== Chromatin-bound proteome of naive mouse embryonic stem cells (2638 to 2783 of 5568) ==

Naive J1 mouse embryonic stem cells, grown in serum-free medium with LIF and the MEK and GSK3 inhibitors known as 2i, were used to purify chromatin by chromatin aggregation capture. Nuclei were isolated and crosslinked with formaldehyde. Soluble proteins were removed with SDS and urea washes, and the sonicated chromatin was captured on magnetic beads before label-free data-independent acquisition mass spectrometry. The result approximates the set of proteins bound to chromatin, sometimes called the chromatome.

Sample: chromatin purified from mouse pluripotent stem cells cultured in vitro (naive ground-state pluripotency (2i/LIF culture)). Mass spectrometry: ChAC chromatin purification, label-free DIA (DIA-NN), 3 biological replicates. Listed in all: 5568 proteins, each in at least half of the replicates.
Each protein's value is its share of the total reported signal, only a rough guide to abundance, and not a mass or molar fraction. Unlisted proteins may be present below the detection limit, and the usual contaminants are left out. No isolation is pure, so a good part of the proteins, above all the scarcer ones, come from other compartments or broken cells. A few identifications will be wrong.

Anapc2 (Anaphase-promoting complex subunit 2) [Q8BZQ7]: 8 ppm; Rexo1 (RNA exonuclease 1 homolog) [Q7TT28]: 8 ppm, usual location: nucleus; Haus3 (HAUS augmin-like complex subunit 3) [Q8QZX2]: 8 ppm, usual location: cytoplasm and cytoskeleton; Dsp (Desmoplakin) [E9Q557]: 8 ppm, usual location: cell junction and desmosome; Clptm1 (Putative lipid scramblase CLPTM1) [Q8VBZ3]: 8 ppm, usual location: membrane; Eif4e2 (Eukaryotic translation initiation factor 4E type 2) [Q8BMB3]: 8 ppm, usual location: cytoplasm and p-body; Q80WR5 (UPF0688 protein C1orf174 homolog): 8 ppm, usual location: nucleus; Hdac6 (Protein deacetylase HDAC6) [Q9Z2V5]: 8 ppm, usual location: cytoplasm and cytoskeleton; Eif2ak2 (Interferon-induced, double-stranded RNA-activated protein kinase) [Q03963]: 8 ppm, usual location: cytoplasm and nucleus; Pcyox1l (Prenylcysteine oxidase 1-like) [Q8C7K6]: 8 ppm, usual location: secreted; Aim2 (Interferon-inducible protein AIM2) [Q91VJ1]: 8 ppm, usual location: cytoplasm and inflammasome; Rsu1 (Ras suppressor protein 1) [Q01730]: 8 ppm; Dmtn (Dematin) [Q9WV69]: 8 ppm, usual location: cytoplasm and cytosol; Ap3d1 (AP-3 complex subunit delta-1) [O54774]: 8 ppm, usual location: cytoplasm and Golgi; Txnl4a (Thioredoxin-like protein 4A) [P83877]: 8 ppm, usual location: nucleus; Washc5 (WASH complex subunit 5) [Q8C2E7]: 7.9 ppm, usual location: cytoplasm and cytosol; Csnk1g3 (Casein kinase I isoform gamma-3) [Q8C4X2]: 7.9 ppm, usual location: cytoplasm; Gsk3b (Glycogen synthase kinase-3 beta) [Q9WV60]: 7.9 ppm, usual location: cytoplasm and nucleus; Rtel1 (Regulator of telomere elongation helicase 1) [Q0VGM9]: 7.9 ppm, usual location: nucleus; Mdh1 (Malate dehydrogenase, cytoplasmic) [P14152]: 7.9 ppm, usual location: cytoplasm and cytosol.
Gm35315 (Predicted gene, 35315) [A0A1B0GRI2]: 7.9 ppm; Ndufaf6 (NADH dehydrogenase (ubiquinone) complex I, assembly factor 6) [A2AIL4]: 7.9 ppm, usual location: mitochondrion; Lrif1 (Ligand-dependent nuclear receptor-interacting factor 1) [Q8CDD9]: 7.9 ppm, usual location: chromosome and nucleus; Eme1 (Structure-specific endonuclease subunit EME1) [Q8BJW7]: 7.9 ppm, usual location: nucleus and nucleolus; Kat2a (Histone acetyltransferase KAT2A) [Q9JHD2]: 7.9 ppm, usual location: nucleus and chromosome; Tle3 (Transducin-like enhancer protein 3) [Q08122]: 7.9 ppm, usual location: nucleus; Derl1 (Derlin-1) [Q99J56]: 7.9 ppm, usual location: endoplasmic reticulum; Mzt2 (Mitotic-spindle organizing protein 2) [Q9CQ25]: 7.9 ppm, usual location: cytoplasm and cytoskeleton; Kif18a (Kinesin-like protein KIF18A) [Q91WD7]: 7.9 ppm, usual location: cell projection and ruffle; Drg2 (Developmentally-regulated GTP-binding protein 2) [Q9QXB9]: 7.9 ppm, usual location: nucleus and cytoplasm; Col15a1 (Collagen alpha-1(XV) chain) [O35206]: 7.9 ppm, usual location: secreted and extracellular space; Pdxdc1 (Pyridoxal-dependent decarboxylase domain-containing protein 1) [Q99K01]: 7.9 ppm; Chaf1a (Chromatin assembly factor 1 subunit A) [Q9QWF0]: 7.8 ppm, usual location: nucleus; Gnas (Guanine nucleotide-binding protein G(s) subunit alpha isoforms XLas) [Q6R0H7]: 7.8 ppm, usual location: cell membrane and apical cell membrane; Trim41 (E3 ubiquitin-protein ligase TRIM41) [Q5NCC3]: 7.8 ppm, usual location: cytoplasm and nucleus; Ercc2 (General transcription and DNA repair factor IIH helicase subunit XPD) [O08811]: 7.8 ppm, usual location: nucleus and cytoplasm; Ccdc174 (Coiled-coil domain-containing protein 174) [Q3U155]: 7.8 ppm, usual location: nucleus; Mbtps1 (Membrane-bound transcription factor site-1 protease) [Q9WTZ2]: 7.8 ppm, usual location: endoplasmic reticulum and Golgi; Jade3 (Protein Jade-3) [Q6IE82]: 7.8 ppm; Fam76a (Protein FAM76A) [Q922G2]: 7.8 ppm.
Thap11 (THAP domain-containing protein 11) [Q9JJD0]: 7.8 ppm, usual location: nucleus and cytoplasm; Cnot8 (CCR4-NOT transcription complex subunit 8) [Q9D8X5]: 7.8 ppm, usual location: cytoplasm and nucleus; Stk35 (Serine/threonine-protein kinase 35) [Q80ZW0]: 7.8 ppm, usual location: nucleus and nucleolus; Tm9sf4 (Transmembrane 9 superfamily member 4) [Q8BH24]: 7.8 ppm, usual location: membrane and Golgi; Pex5 (Peroxisomal targeting signal 1 receptor) [O09012]: 7.8 ppm, usual location: cytoplasm and cytosol; Prkaa1 (5'-AMP-activated protein kinase catalytic subunit alpha-1) [Q5EG47]: 7.8 ppm, usual location: cytoplasm and nucleus; Washc4 (WASH complex subunit 4) [Q3UMB9]: 7.8 ppm, usual location: early endosome; Ythdf1 (YTH domain-containing family protein 1) [P59326]: 7.8 ppm, usual location: cytoplasm and p-body; Slf1 (SMC5-SMC6 complex localization factor protein 1) [Q8R3P9]: 7.8 ppm, usual location: nucleus and cytoplasm; Msantd4 (Myb/SANT-like DNA-binding domain-containing protein 4) [Q91YU3]: 7.8 ppm; Lsm12 (Protein LSM12) [Q9D0R8]: 7.8 ppm, usual location: cytoplasm; Esyt1 (Extended synaptotagmin-1) [Q3U7R1]: 7.8 ppm, usual location: endoplasmic reticulum and cell membrane; Cep43 (Centrosomal protein 43) [Q66JX5]: 7.8 ppm, usual location: cytoplasm and cytoskeleton; Pprc1 (Peroxisome proliferator-activated receptor gamma coactivator-related protein 1) [Q6NZN1]: 7.8 ppm, usual location: nucleus; Mrpl24 (Large ribosomal subunit protein uL24m) [Q9CQ06]: 7.8 ppm, usual location: mitochondrion; Dmrtc1b (DMRT-like family C1b) [A2AI93]: 7.8 ppm; Mrpl53 (Large ribosomal subunit protein mL53) [Q9D1H8]: 7.8 ppm, usual location: mitochondrion; Mmtag2 (Multiple myeloma tumor-associated protein 2 homolog) [Q99LX5]: 7.8 ppm; Plod3 (Multifunctional procollagen lysine hydroxylase and glycosyltransferase LH3) [Q9R0E1]: 7.8 ppm, usual location: rough endoplasmic reticulum and endoplasmic reticulum; Wwp2 (NEDD4-like E3 ubiquitin-protein ligase WWP2) [Q9DBH0]: 7.8 ppm, usual location: nucleus.
Gfm1 (Elongation factor G, mitochondrial) [Q8K0D5]: 7.8 ppm, usual location: mitochondrion; Dhx29 (ATP-dependent RNA helicase DHX29) [Q6PGC1]: 7.8 ppm, usual location: cytoplasm; Nemp1 (Nuclear envelope integral membrane protein 1) [Q6ZQE4]: 7.8 ppm, usual location: nucleus; Agk (Acylglycerol kinase, mitochondrial) [Q9ESW4]: 7.8 ppm, usual location: mitochondrion; Ccdc9 (Coiled-coil domain-containing protein 9) [Q8VC31]: 7.8 ppm; Uso1 (General vesicular transport factor p115) [Q9Z1Z0]: 7.7 ppm, usual location: cytoplasm and cytosol; Grk2 (Beta-adrenergic receptor kinase 1) [Q99MK8]: 7.7 ppm, usual location: cytoplasm and cell membrane; Trmt1l (tRNA (guanine(27)-N(2))-dimethyltransferase) [A2RSY6]: 7.7 ppm, usual location: nucleus and nucleolus; Riok1 (Serine/threonine-protein kinase RIO1) [Q922Q2]: 7.7 ppm, usual location: cytoplasm and cytosol; Sqstm1 (Sequestosome-1) [Q64337]: 7.7 ppm, usual location: cytoplasmic vesicle and autophagosome; Por (NADPH--cytochrome P450 reductase) [P37040]: 7.7 ppm, usual location: endoplasmic reticulum; Helz (Probable helicase with zinc finger domain) [Q6DFV5]: 7.7 ppm, usual location: nucleus; Pms1 (PMS1 homolog 1, mismatch repair system component) [Q8K119]: 7.7 ppm; Mtx1 (Metaxin-1) [P47802]: 7.7 ppm, usual location: mitochondrion; Cspp1 (Centrosome and spindle pole associated protein 1) [B2RX88]: 7.7 ppm, usual location: cytoplasm and cytoskeleton; Cnbp (CCHC-type zinc finger nucleic acid binding protein) [P53996]: 7.7 ppm, usual location: nucleus and cytoplasm; Znf830 (Zinc finger protein 830) [Q8R1N0]: 7.7 ppm, usual location: nucleus and chromosome; Dync1li2 (Cytoplasmic dynein 1 light intermediate chain 2) [Q6PDL0]: 7.7 ppm, usual location: cytoplasm and cytoskeleton; Ppp1r12c (Protein phosphatase 1 regulatory subunit 12C) [Q3UMT1]: 7.7 ppm, usual location: cytoplasm and cytoskeleton; Mrps23 (Small ribosomal subunit protein mS23) [Q8VE22]: 7.7 ppm, usual location: mitochondrion.
Nbas (Neuroblastoma-amplified sequence) [E9Q411]: 7.7 ppm; Ddx11 (ATP-dependent DNA helicase DDX11) [Q6AXC6]: 7.7 ppm, usual location: nucleus and nucleolus; Prr3 (Proline-rich protein 3) [Q811B5]: 7.7 ppm; Brd9 (Bromodomain-containing protein 9) [Q3UQU0]: 7.7 ppm, usual location: nucleus; Zswim1 (Zinc finger SWIM domain-containing protein 1) [Q9CWV7]: 7.6 ppm; Papola (Poly(A) polymerase alpha) [Q61183]: 7.6 ppm, usual location: nucleus; Kat5 (Histone acetyltransferase KAT5) [Q8CHK4]: 7.6 ppm, usual location: nucleus and chromosome; Ecpas (Proteasome adapter and scaffold protein ECM29) [Q6PDI5]: 7.6 ppm, usual location: endoplasmic reticulum and endosome; Snx2 (Sorting nexin-2) [Q9CWK8]: 7.6 ppm, usual location: early endosome membrane and cell projection; Myadm (Myeloid-associated differentiation marker) [O35682]: 7.6 ppm, usual location: membrane; Polr3a (DNA-directed RNA polymerase subunit) [B2RXC6]: 7.6 ppm; Dctn5 (Dynactin subunit 5) [Q9QZB9]: 7.6 ppm, usual location: cytoplasm and cytoskeleton; Pdia5 (Protein disulfide-isomerase A5) [Q921X9]: 7.6 ppm, usual location: endoplasmic reticulum; Cemip2 (Cell surface hyaluronidase) [Q5FWI3]: 7.6 ppm, usual location: cell membrane; Lonp2 (Lon protease homolog 2, peroxisomal) [Q9DBN5]: 7.6 ppm, usual location: peroxisome; Lama1 (Laminin subunit alpha-1) [P19137]: 7.6 ppm, usual location: secreted and extracellular space; Stxbp2 (Syntaxin-binding protein 2) [Q64324]: 7.6 ppm; Arl6ip4 (ADP-ribosylation factor-like protein 6-interacting protein 4) [Q9JM93]: 7.6 ppm, usual location: nucleus and nucleolus; Irf2bp2 (Interferon regulatory factor 2-binding protein 2) [E9Q1P8]: 7.6 ppm, usual location: cytoplasm and nucleus; Maoa (Amine oxidase [flavin-containing] A) [Q64133]: 7.6 ppm, usual location: mitochondrion.
Rmi1 (RecQ-mediated genome instability protein 1) [Q9D4G9]: 7.6 ppm, usual location: nucleus; Nosip (Nitric oxide synthase-interacting protein) [Q9D6T0]: 7.6 ppm, usual location: cytoplasm and nucleus; Maged1 (Melanoma-associated antigen D1) [Q9QYH6]: 7.6 ppm, usual location: nucleus and cytoplasm; Zic3 (Zinc finger protein ZIC 3) [Q62521]: 7.6 ppm, usual location: nucleus and cytoplasm; Mia2 (Melanoma inhibitory activity protein 2) [Q91ZV0]: 7.6 ppm, usual location: endoplasmic reticulum; Mtm1 (Myotubularin) [Q9Z2C5]: 7.6 ppm, usual location: cytoplasm and cell membrane; Supt7l (STAGA complex 65 subunit gamma) [Q9CZV5]: 7.6 ppm, usual location: nucleus; Gabpa (GA-binding protein alpha chain) [Q00422]: 7.6 ppm, usual location: nucleus; Rhot1 (Mitochondrial Rho GTPase 1) [Q8BG51]: 7.6 ppm, usual location: mitochondrion; Sos1 (Son of sevenless homolog 1) [Q62245]: 7.5 ppm; Eml4 (Echinoderm microtubule-associated protein-like 4) [Q3UMY5]: 7.5 ppm, usual location: cytoplasm and cytoskeleton; Q8K2W9 (Uncharacterized protein C14orf93 homolog): 7.5 ppm, usual location: secreted; Ppp2r5d (Serine/threonine-protein phosphatase 2A 56 kDa regulatory subunit) [Q7TNL5]: 7.5 ppm; Dhx34 (Probable ATP-dependent RNA helicase DHX34) [Q9DBV3]: 7.5 ppm; Pawr (PRKC apoptosis WT1 regulator protein) [Q925B0]: 7.5 ppm, usual location: cytoplasm and nucleus; Slc38a10 (Solute carrier family 38 member 10) [Q5I012]: 7.5 ppm, usual location: membrane; Nploc4 (Nuclear protein localization protein 4 homolog) [P60670]: 7.5 ppm, usual location: cytoplasm and cytosol; Zfp988 (Zinc finger protein 988) [F6VKC7]: 7.5 ppm; Sec23b (Protein transport protein Sec23B) [Q9D662]: 7.5 ppm, usual location: cytoplasmic vesicle and copii-coated vesicle membrane; Chd8 (Chromodomain-helicase-DNA-binding protein 8) [Q09XV5]: 7.5 ppm, usual location: nucleus.
Ctps1 (CTP synthase 1) [P70698]: 7.5 ppm, usual location: cytoplasm and cytosol; Slc27a4 (Long-chain fatty acid transport protein 4) [Q91VE0]: 7.4 ppm, usual location: endoplasmic reticulum; Zfp936 (Zinc finger protein 936) [F6QN44]: 7.4 ppm; Znf280d (Zinc finger protein 280D) [Q68FE8]: 7.4 ppm, usual location: nucleus; Mrps14 (Small ribosomal subunit protein uS14m) [Q9CR88]: 7.4 ppm, usual location: mitochondrion; Taf6l (TAF6-like RNA polymerase II p300/CBP-associated factor-associated factor 65 kDa subunit 6L) [Q8R2K4]: 7.4 ppm, usual location: nucleus; Ankhd1 (Ankyrin repeat and KH domain-containing 1) [E9PUR0]: 7.4 ppm; Zc3h8 (Zinc finger CCCH domain-containing protein 8) [Q9JJ48]: 7.4 ppm, usual location: nucleus; Orc6 (Origin recognition complex subunit 6) [Q9WUJ8]: 7.4 ppm, usual location: nucleus; Znf516 (Zinc finger protein 516) [Q7TSH3]: 7.4 ppm, usual location: nucleus; Trmt10c (tRNA methyltransferase 10 homolog C) [Q3UFY8]: 7.4 ppm, usual location: mitochondrion; Med27 (Mediator of RNA polymerase II transcription subunit 27) [Q9DB40]: 7.4 ppm, usual location: nucleus; Ostc (Oligosaccharyltransferase complex subunit OSTC) [Q78XF5]: 7.4 ppm, usual location: endoplasmic reticulum and membrane; Gpatch11 (G patch domain-containing protein 11) [Q3UFS4]: 7.4 ppm, usual location: chromosome and centromere; Ppp1r9b (Neurabin-2) [Q6R891]: 7.4 ppm, usual location: cytoplasm and cytoskeleton; Hmga2 (High mobility group protein HMGI-C) [P52927]: 7.3 ppm, usual location: nucleus; Nuf2 (Kinetochore protein Nuf2) [Q99P69]: 7.3 ppm, usual location: nucleus and chromosome; Me2 (NAD-dependent malic enzyme, mitochondrial) [Q99KE1]: 7.3 ppm, usual location: mitochondrion; Man2a1 (Alpha-mannosidase 2) [P27046]: 7.3 ppm, usual location: Golgi; Cxadr (Coxsackievirus and adenovirus receptor homolog) [P97792]: 7.3 ppm, usual location: cell membrane and basolateral cell membrane.
Flot1 (Flotillin-1) [O08917]: 7.3 ppm, usual location: cell membrane and endosome; Shcbp1 (SHC SH2 domain-binding protein 1) [Q9Z179]: 7.3 ppm, usual location: midbody and cytoplasm; Fanca (Fanconi anemia group A protein homolog) [Q9JL70]: 7.3 ppm, usual location: nucleus and cytoplasm; Nipsnap1 (Protein NipSnap homolog 1) [O55125]: 7.3 ppm, usual location: mitochondrion; Tma7 (Translation machinery-associated protein 7) [Q8K003]: 7.3 ppm; Gars1 (Glycine--tRNA ligase) [Q9CZD3]: 7.3 ppm, usual location: cytoplasm and mitochondrion.